**Mus musculus E3 ubiquitin-protein ligase RNF34 (Rnf34) [Q99KR6]**

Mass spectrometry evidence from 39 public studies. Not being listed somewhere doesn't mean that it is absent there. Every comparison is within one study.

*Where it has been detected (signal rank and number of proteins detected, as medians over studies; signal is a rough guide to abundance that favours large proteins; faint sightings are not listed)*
• late 1-cell embryo [rank 1100 of 5200 (2 studies)]
• MII oocytes [rank 1200 of 5200 (2 studies, 1000 to 1400)]
• late 2-cell embryo [rank 1900 of 5200 (2 studies, 1700 to 2200)]
• 1-cell embryo [rank 1500 of 2500 (1 study)]
• oocytes [rank 2000 of 3700 (3 studies, 1900 to 3900)]
• full-grown oocytes [rank 2100 of 3400 (1 study)]
• ML-1 cells [rank 3400 of 7100 (1 study)]
• glomerulus [rank 3600 of 6300 (1 study)]
• brain [rank 3700 of 6800 (4 studies, 2300 to 5300)]
• hippocampus [rank 4100 of 7300 (3 studies, 3800 to 4200)]
• thalamus [rank 4700 of 8800 (1 study)]
• cerebral cortex [rank 4200 of 6600 (3 studies, 4200 to 4600)]
• B cells [rank 4700 of 7500 (1 study)]
• striatum [rank 4800 of 7800 (3 studies, 4100 to 5400)]
• B16-F10 cells [rank 4700 of 7400 (1 study)]
• Hepa 1-6 cells [rank 5000 of 7800 (1 study)]
• cortical neurons [rank 5300 of 8600 (1 study)]
• CD8+ T cells [rank 5200 of 7900 (1 study)]
• spermatogonia [rank 5000 of 7300 (1 study)]
• testis [rank 5600 of 8900 (2 studies, 5000 to 6100)]
• hippocampal neurons [rank 5300 of 8000 (1 study)]

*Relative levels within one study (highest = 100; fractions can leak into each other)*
• late 1-cell embryo 100, MII oocytes 68, late 2-cell embryo 38, 4-cell embryo 26, down to morula 10

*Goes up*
• anti-CD40 + IL-4 (40 h) vs naive — B cells purified from lymph nodes of adult C57BL/6 mice — 1.8-fold (n=3)
• anti-IgM (40 h) vs naive — B cells purified from lymph nodes of adult C57BL/6 mice — 2.2-fold (n=3)
• anti-IgM + anti-CD40 (40 h) vs naive — B cells purified from lymph nodes of adult C57BL/6 mice — 2.1-fold (n=3)
• anti-IgM + anti-CD40 + IL-4 (40 h) vs naive — B cells purified from lymph nodes of adult C57BL/6 mice — 1.8-fold (n=3)
• anti-IgM + IL-4 (40 h) vs naive — B cells purified from lymph nodes of adult C57BL/6 mice — 1.9-fold (n=3)
• CMTR1 conditional knockout (Emx1-Cre) vs wild type — hippocampus of 10-week-old male mice — 1.4-fold (n=4)
• poly(I:C) (10 µg/ml, 24 h) vs untrained — macrophages differentiated in culture from mouse Hoxb8 progenitors with M-CSF — quantified only in poly(I:C) (n=4)
• CpG vs mock — MutuDC dendritic cell line from mouse — 1.7-fold (n=3)
• postnatal day 5 vs day 2 — oocytes isolated from mouse ovaries — 2.4-fold (n=6)
• postnatal day 21 vs day 15 — oocytes isolated from mouse ovaries — 2.1-fold (n=6)

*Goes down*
• 8-cell embryo vs 4-cell embryo — mouse oocytes and preimplantation embryos — 2.3-fold (n=3)
• CD3/CD28 activation for 24 h vs non-stimulated, empty vector — primary CD4+ T cells from mice transduced with an empty vector — 1.5-fold (n=4)
• cycloheximide (12 h) vs untreated (12 h) — cultured early preimplantation embryos of mice — 1.8-fold (n=2)
• 72 h of epiblast-like cell induction vs untreated — mouse embryonic stem cells (E14TG2a) differentiated towards epiblast-like cells — 1.6-fold (n=4)
• late 2-cell embryo vs late 1-cell embryo — mouse oocytes and preimplantation embryos — 2.5-fold (n=3)
• 8F mini-oocytes (day 21) vs in vivo fully grown oocytes — oocyte-like cells (mini-oocytes) induced in culture from mouse embryonic stem cells vs fully grown oocytes collected from ovaries of mice — 2-fold (n=3)
• 14-week-old vs 4-week-old females — sciatic nerve of C57BL/6J mice — 3.9-fold (n=3)

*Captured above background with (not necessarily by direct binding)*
• LysoTag lysosome IP vs mock IP, wild-type VPS35 — anti-HA pull-downs from immortalized mouse embryonic fibroblasts — quantified only in WT lysosome IP (n=6)
• Homer1 intrabody-TurboID vs control TurboID — biotinylated proteins captured from hippocampal CA1 pyramidal neurons of mice — 4.1-fold (n=4)

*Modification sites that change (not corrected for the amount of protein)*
• S258 phosphorylation (Q99KR6): insulin (100 nM, 10 min) vs no insulin, in MPQ-treated cells — mouse 3T3-L1 adipocytes differentiated in culture — 2.8-fold higher (n=4)
• S258 phosphorylation (Q99KR6): 30 min of epiblast-like cell induction vs untreated — mouse embryonic stem cells (E14TG2a) differentiated towards epiblast-like cells — 3.5-fold higher (n=4)